**T cell receptor beta, variable 1 (Trbv1) in Mus musculus**

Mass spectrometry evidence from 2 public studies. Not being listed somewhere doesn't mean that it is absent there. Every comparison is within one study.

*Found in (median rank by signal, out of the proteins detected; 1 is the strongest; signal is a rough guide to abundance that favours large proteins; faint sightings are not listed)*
- CD4+ T cells | rank 3000 of 7500 (2 studies, 2600 to 3400)

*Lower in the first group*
- primary CD4+ T cells from mice transduced with an empty vector | CD3/CD28 activation for 24 h vs non-stimulated, empty vector | 2x (n=4)
- primary CD4+ T cells from mice transduced with an empty vector | CD3/CD28 activation for 48 h vs non-stimulated, empty vector | 3.9x (n=4)